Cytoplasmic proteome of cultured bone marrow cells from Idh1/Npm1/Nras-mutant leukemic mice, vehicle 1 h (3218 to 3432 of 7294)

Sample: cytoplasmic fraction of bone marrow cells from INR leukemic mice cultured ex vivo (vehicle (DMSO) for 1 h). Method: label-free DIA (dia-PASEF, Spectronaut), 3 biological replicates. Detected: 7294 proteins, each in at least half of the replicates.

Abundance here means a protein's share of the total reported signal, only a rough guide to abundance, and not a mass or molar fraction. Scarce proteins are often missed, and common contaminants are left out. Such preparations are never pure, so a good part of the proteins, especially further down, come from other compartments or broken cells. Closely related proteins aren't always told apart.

| gene | protein name | abundance (ppm) |
| --- | --- | --- |
| Dtd2 | D-aminoacyl-tRNA deacylase 2 | 27 |
| Rabepk | Rab9 effector protein with kelch motifs | 27 |
| Gnas | Guanine nucleotide-binding protein G(s) subunit alpha isoforms short | 27 |
| Spin1 | Spindlin-1 | 27 |
| Egln1 | Egl nine homolog 1 | 27 |
| Polr1f | DNA-directed RNA polymerase I subunit RPA43 | 27 |
| Acbd6 | Acyl-CoA-binding domain-containing protein 6 | 27 |
| Pygm | Glycogen phosphorylase, muscle form | 27 |
| Prmt7 | Protein arginine N-methyltransferase 7 | 27 |
| E2f4 | Transcription factor E2F4 | 27 |
| Hps6 | BLOC-2 complex member HPS6 | 27 |
| Nrbf2 | Nuclear receptor-binding factor 2 | 27 |
| Rab8b | Ras-related protein Rab-8B | 27 |
| Brap | BRCA1-associated protein | 27 |
| Acadm | Medium-chain specific acyl-CoA dehydrogenase, mitochondrial | 27 |
| Zmiz1 | Zinc finger MIZ domain-containing protein 1 | 27 |
| Gab2 | GRB2-associated-binding protein 2 | 27 |
| Kdm4a | Lysine-specific demethylase 4A | 27 |
| Rmdn1 | Regulator of microtubule dynamics protein 1 | 27 |
| Fem1aa | Protein fem-1 homolog A-A | 27 |
| Dip2b | Disco-interacting protein 2 homolog B | 27 |
| Zfand6 | AN1-type zinc finger protein 6 | 27 |
| Utp18 | U3 small nucleolar RNA-associated protein 18 homolog | 27 |
| Ythdc2 | 3'-5' RNA helicase YTHDC2 | 27 |
| Nkrf | NF-kappa-B-repressing factor | 27 |
| Mroh1 | Maestro heat-like repeat-containing protein family member 1 | 27 |
| Rabgef1 | Rab5 GDP/GTP exchange factor | 27 |
| Tia1 | Cytotoxic granule associated RNA binding protein TIA1 | 27 |
| Hip1r | Huntingtin-interacting protein 1-related protein | 27 |
| Phf23 | PHD finger protein 23 | 27 |
| Arid1b | AT-rich interactive domain-containing protein 1B | 27 |
| Sdha | Succinate dehydrogenase [ubiquinone] flavoprotein subunit, mitochondrial | 27 |
| Arl6ip4 | ADP-ribosylation factor-like protein 6-interacting protein 4 | 27 |
| Parp10 | Protein mono-ADP-ribosyltransferase PARP10 | 27 |
| Nucb2 | Nucleobindin-2 | 27 |
| Nudt9 | ADP-ribose pyrophosphatase, mitochondrial | 27 |
| Gtf3c1 | General transcription factor 3C polypeptide 1 | 27 |
| Synrg | Synergin gamma | 27 |
| Suz12 | Polycomb protein Suz12 | 27 |
| Plekha1 | Pleckstrin homology domain-containing family A member 1 | 27 |
| Lyst | Lysosomal-trafficking regulator | 27 |
| Gnl3l | Guanine nucleotide-binding protein-like 3-like protein | 27 |
| Ppt2 | Lysosomal thioesterase PPT2 | 26 |
| Dhps | Deoxyhypusine synthase | 26 |
| Echs1 | Enoyl-CoA hydratase, mitochondrial | 26 |
| Riok1 | Serine/threonine-protein kinase RIO1 | 26 |
| Nlrp3 | NACHT, LRR and PYD domains-containing protein 3 | 26 |
| Ptprj | Receptor-type tyrosine-protein phosphatase eta | 26 |
| Ubqln4 | Ubiquilin-4 | 26 |
| Yrdc | Threonylcarbamoyl-AMP synthase | 26 |
| Ap4m1 | AP-4 complex subunit mu-1 | 26 |
| Chd1l | Chromodomain-helicase-DNA-binding protein 1-like | 26 |
| Rnf141 | RING finger protein 141 | 26 |
| Rtf2 | Replication termination factor 2 | 26 |
| Tacc1 | Transforming acidic coiled-coil-containing protein 1 | 26 |
| Tbc1d9 | TBC1 domain family member 9 | 26 |
| Zfyve19 | Abscission/NoCut checkpoint regulator | 26 |
| Nfya | Nuclear transcription factor Y subunit alpha | 26 |
| Dmxl2 | DmX-like protein 2 | 26 |
| Rb1cc1 | RB1-inducible coiled-coil protein 1 | 26 |
| Canx | Calnexin | 26 |
| Pten | Phosphatidylinositol 3,4,5-trisphosphate 3-phosphatase and dual-specificity protein phosphatase PTEN | 26 |
| Pfkfb2 | 6-phosphofructo-2-kinase/fructose-2,6-bisphosphatase 2 | 26 |
| Rnf168 | E3 ubiquitin-protein ligase RNF168 | 26 |
| Wdfy2 | WD repeat and FYVE domain-containing protein 2 | 26 |
| Tubgcp4 | Gamma-tubulin complex component 4 | 26 |
| Ints3 | Integrator complex subunit 3 | 26 |
| Cdk19 | Cyclin-dependent kinase 19 | 26 |
| Lamtor4 | Ragulator complex protein LAMTOR4 | 26 |
| Tlk2 | Serine/threonine-protein kinase tousled-like 2 | 26 |
| Cyld | Ubiquitin carboxyl-terminal hydrolase CYLD | 26 |
| Thoc6 | THO complex subunit 6 homolog | 26 |
| Csad | Cysteine sulfinic acid decarboxylase | 26 |
| Idh3a | Isocitrate dehydrogenase [NAD] subunit alpha, mitochondrial | 26 |
| Lman1 | Protein ERGIC-53 | 26 |
| Gfod1 | Glucose-fructose oxidoreductase domain-containing protein 1 | 26 |
| Macf1 | Microtubule-actin cross-linking factor 1, isoforms 1/2/3/4 | 26 |
| Leng9 | Leukocyte receptor cluster member 9 | 26 |
| Kif15 | Kinesin-like protein KIF15 | 26 |
| Tex10 | Testis-expressed protein 10 | 26 |
| Fam91a1 | Protein FAM91A1 | 26 |
| Pcca | Propionyl-CoA carboxylase alpha chain, mitochondrial | 26 |
| Prr14 | Proline-rich protein 14 | 26 |
| Gnl3 | Guanine nucleotide-binding protein-like 3 | 26 |
| Pus7l | Pseudouridylate synthase PUS7L | 26 |
| Ncstn | Nicastrin | 26 |
| Ferry3 | FERRY endosomal RAB5 effector complex subunit 3 | 26 |
| Trappc9 | Trafficking protein particle complex subunit 9 | 26 |
| Cox17 | Cytochrome c oxidase copper chaperone | 26 |
| Ncoa3 | Nuclear receptor coactivator 3 | 26 |
| Senp3 | Sentrin-specific protease 3 | 26 |
| Aldh3b1 | Aldehyde dehydrogenase family 3 member B1 | 26 |
| Lbr | Delta(14)-sterol reductase LBR | 26 |
| Naa30 | N-alpha-acetyltransferase 30 | 26 |
| Ccdc97 | Coiled-coil domain-containing protein 97 | 26 |
| Shoc2 | Leucine-rich repeat protein SHOC-2 | 26 |
| Mef2a | Myocyte-specific enhancer factor 2A | 25 |
| Baz1b | Tyrosine-protein kinase BAZ1B | 25 |
| Ube2f | NEDD8-conjugating enzyme UBE2F | 25 |
| Hikeshi | Protein Hikeshi | 25 |
| Ecd | Protein ecdysoneless homolog | 25 |
| Rp2 | Protein XRP2 | 25 |
| C5ar1 | C5a anaphylatoxin chemotactic receptor 1 | 25 |
| Clk3 | Dual specificity protein kinase CLK3 | 25 |
| Gbp7 | Guanylate-binding protein 7 | 25 |
| Ubp1 | Upstream-binding protein 1 | 25 |
| Celsr3 | Cadherin EGF LAG seven-pass G-type receptor 3 | 25 |
| Cryz | Quinone oxidoreductase | 25 |
| Acsl1 | Long-chain-fatty-acid--CoA ligase 1 | 25 |
| Tp53rkb | EKC/KEOPS complex subunit Tp53rkb | 25 |
| Vdac2 | Non-selective voltage-gated ion channel VDAC2 | 25 |
| Gng2 | Guanine nucleotide-binding protein G(I)/G(S)/G(O) subunit gamma-2 | 25 |
| Riok2 | Serine/threonine-protein kinase RIO2 | 25 |
| Gpn2 | GPN-loop GTPase 2 | 25 |
| Pank3 | Pantothenate kinase 3 | 25 |
| Nrf1 | Nuclear respiratory factor 1 | 25 |
| Mknk1 | MAP kinase-interacting serine/threonine-protein kinase 1 | 25 |
| Gphn | Gephyrin | 25 |
| Eif4ebp2 | Eukaryotic translation initiation factor 4E-binding protein 2 | 25 |
| Elf1 | ETS-related transcription factor Elf-1 | 25 |
| Commd8 | COMM domain-containing protein 8 | 25 |
| Dusp12 | Dual specificity protein phosphatase 12 | 25 |
| Vps39 | Vam6/Vps39-like protein | 25 |
| Macir | Macrophage immunometabolism regulator | 25 |
| Ensa | Alpha-endosulfine | 25 |
| Chtop | Chromatin target of PRMT1 protein | 25 |
| Snupn | Snurportin-1 | 25 |
| Sestd1 | SEC14 domain and spectrin repeat-containing protein 1 | 25 |
| Triobp | TRIO and F-actin-binding protein | 25 |
| Nrp1 | Neuropilin-1 | 25 |
| Fignl1 | Fidgetin-like protein 1 | 25 |
| Rbm42 | RNA-binding protein 42 | 25 |
| Lrrc58 | Leucine-rich repeat-containing protein 58 | 25 |
| Dsp | Desmoplakin | 25 |
| Med30 | Mediator of RNA polymerase II transcription subunit 30 | 25 |
| Stfa2 | Stefin-2 | 25 |
| Rapgef2 | Rap guanine nucleotide exchange factor 2 | 25 |
| Jmjd6 | Bifunctional arginine demethylase and lysyl-hydroxylase JMJD6 | 25 |
| Khnyn | Protein KHNYN | 25 |
| Dhrs11 | Dehydrogenase/reductase SDR family member 11 | 25 |
| Polr3c | DNA-directed RNA polymerase III subunit RPC3 | 25 |
| Rnf216 | E3 ubiquitin-protein ligase RNF216 | 25 |
| Baz1a | Bromodomain adjacent to zinc finger domain protein 1A | 25 |
| Tma16 | Translation machinery-associated protein 16 | 25 |
| Rab24 | Ras-related protein Rab-24 | 25 |
| Hdac10 | Polyamine deacetylase HDAC10 | 25 |
| Paip2 | Polyadenylate-binding protein-interacting protein 2 | 25 |
| Ralgapb | Ral GTPase-activating protein subunit beta | 25 |
| Cdca7 | Cell division cycle-associated protein 7 | 25 |
| Polr1b | DNA-directed RNA polymerase I subunit RPA2 | 25 |
| Usp16 | Ubiquitin carboxyl-terminal hydrolase 16 | 25 |
| Cradd | Death domain-containing protein CRADD | 25 |
| Rrm2b | Ribonucleoside-diphosphate reductase subunit M2 B | 25 |
| Pi4ka | Phosphatidylinositol 4-kinase alpha | 25 |
| Selenoo | Protein adenylyltransferase SelO, mitochondrial | 25 |
| Ak6 | Adenylate kinase isoenzyme 6 | 25 |
| Mtss1 | Protein MTSS 1 | 25 |
| Ifrd1 | Interferon-related developmental regulator 1 | 25 |
| Samd1 | Sterile alpha motif domain-containing protein 1 | 25 |
| C1d | Nuclear nucleic acid-binding protein C1D | 25 |
| Cnot10 | CCR4-NOT transcription complex subunit 10 | 25 |
| Trrap | Transformation/transcription domain-associated protein | 24 |
| Tf | Serotransferrin | 24 |
| Nlrc4 | NLR family CARD domain-containing protein 4 | 24 |
| Gnb1 | Guanine nucleotide-binding protein G(I)/G(S)/G(T) subunit beta-1 | 24 |
| Gatad2a | Transcriptional repressor p66 alpha | 24 |
| Micall2 | MICAL-like protein 2 | 24 |
| Ccr1 | C-C chemokine receptor type 1 | 24 |
| Ankrd49 | Ankyrin repeat domain-containing protein 49 | 24 |
| Zfp36l2 | mRNA decay activator protein ZFP36L2 | 24 |
| Cops9 | COP9 signalosome complex subunit 9 | 24 |
| Trappc10 | Trafficking protein particle complex subunit 10 | 24 |
| Ganc | Neutral alpha-glucosidase C | 24 |
| Apobec1 | C->U-editing enzyme APOBEC-1 | 24 |
| Ccnh | Cyclin-H | 24 |
| Cpox | Oxygen-dependent coproporphyrinogen-III oxidase, mitochondrial | 24 |
| Fcsk | L-fucose kinase | 24 |
| Cdan1 | Codanin-1 | 24 |
| Arsa | Arylsulfatase A | 24 |
| Atrx | Transcriptional regulator ATRX | 24 |
| Tdrd7 | Tudor domain-containing protein 7 | 24 |
| Utp20 | Small subunit processome component 20 homolog | 24 |
| Cc2d1a | Coiled-coil and C2 domain-containing protein 1A | 24 |
| Mnat1 | CDK-activating kinase assembly factor MAT1 | 24 |
| Thoc5 | THO complex subunit 5 homolog | 24 |
| Sde2 | Splicing regulator SDE2 | 24 |
| Golga3 | Golgin subfamily A member 3 | 24 |
| Hspbap1 | HSPB1-associated protein 1 | 24 |
| Mindy1 | Ubiquitin carboxyl-terminal hydrolase MINDY-1 | 24 |
| Tars3 | Threonine--tRNA ligase 2, cytoplasmic | 24 |
| Med13l | Mediator of RNA polymerase II transcription subunit 13-like | 24 |
| Pirb | Paired immunoglobulin-like receptor B | 24 |
| Erbin | Erbin | 24 |
| Polb | DNA polymerase beta | 24 |
| Myo7a | Unconventional myosin-VIIa | 24 |
| Zc3h14 | Zinc finger CCCH domain-containing protein 14 | 24 |
| Rnf126 | E3 ubiquitin-protein ligase RNF126 | 24 |
| Phka2 | Phosphorylase b kinase regulatory subunit alpha, liver isoform | 24 |
| Nop14 | Nucleolar protein 14 | 24 |
| Washc3 | WASH complex subunit 3 | 24 |
| Arl8b | ADP-ribosylation factor-like protein 8B | 24 |
| Sgf29 | SAGA-associated factor 29 | 24 |
| Mov10 | Putative helicase MOV-10 | 24 |
| Nab1 | NGFI-A-binding protein 1 | 24 |
| Ankle2 | Ankyrin repeat and LEM domain-containing protein 2 | 24 |
| Ddx27 | Probable ATP-dependent RNA helicase DDX27 | 24 |
| Hopx | Homeodomain-only protein | 24 |
| Ercc4 | DNA repair endonuclease XPF | 24 |
| Xrcc4 | DNA repair protein XRCC4 | 24 |
| Cmtm7 | CKLF-like MARVEL transmembrane domain-containing protein 7 | 24 |
| Unk | RING finger protein unkempt homolog | 24 |
| Gcfc2 | Intron Large complex component GCFC2 | 24 |
| Xrcc1 | DNA repair protein XRCC1 | 24 |
| Parp12 | Protein mono-ADP-ribosyltransferase PARP12 | 24 |
| Map3k7 | Mitogen-activated protein kinase kinase kinase 7 | 24 |